Bile acids in cecal contents of mock-infected chickens (Gallus gallus)

Cecal contents were collected from dissected chickens that had been mock-inoculated with PBS, as uninfected controls for experimental Campylobacter jejuni colonization. A targeted LC-MS/MS panel measured individual bile acids. Birds conjugate primary bile acids mainly with taurine in the liver, and cecal bacteria can deconjugate them and convert them into secondary bile acids.

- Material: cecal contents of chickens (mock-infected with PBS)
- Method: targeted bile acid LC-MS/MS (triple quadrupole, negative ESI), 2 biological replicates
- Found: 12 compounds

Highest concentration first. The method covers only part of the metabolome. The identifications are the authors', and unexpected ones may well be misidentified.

Rank	Name
1	Cholic acid
2	Hyocholic acid
3	Omega-muricholic acid
4	Taurochenodeoxycholic acid
5	Taurolithocholic acid
6	Taurocholic acid
7	Deoxycholic acid
8	beta-Muricholic acid
9	Glycodeoxycholic acid
10	Tauroursodeoxycholic acid
11	Taurohyodeoxycholic acid
12	Taurodeoxycholic acid

Free cholic acid is the most abundant of the bile acids measured, followed by hyocholic and omega-muricholic acids, which points to extensive microbial deconjugation and modification in the cecum. Almost all of the conjugated forms detected are taurine conjugates, as expected for birds.